== KIN12B (Kinesin-like protein KIN-12B), Arabidopsis thaliana ==

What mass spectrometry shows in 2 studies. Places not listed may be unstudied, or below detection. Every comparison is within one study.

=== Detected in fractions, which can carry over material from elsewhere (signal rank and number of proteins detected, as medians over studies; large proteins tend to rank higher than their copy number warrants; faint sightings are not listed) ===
seed, monosomes [no. 1000 of 6300 (1 study)]
seed, polysomes [no. 1000 of 5300 (1 study)]

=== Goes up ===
pNHP1 line vs wild type, in leaves of 28-day-old Arabidopsis thaliana plants: quantified only in pNHP1 (n=3)
pNHP2 line vs wild type, in leaves of 28-day-old Arabidopsis thaliana plants: quantified only in pNHP2 (n=3)

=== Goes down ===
Cvi-0 vs Col-0, imbibed seeds, monosomal fraction, in seeds of Arabidopsis thaliana accession Cvi-0 vs seeds of Arabidopsis thaliana accession Col-0: 2.8× (n=3)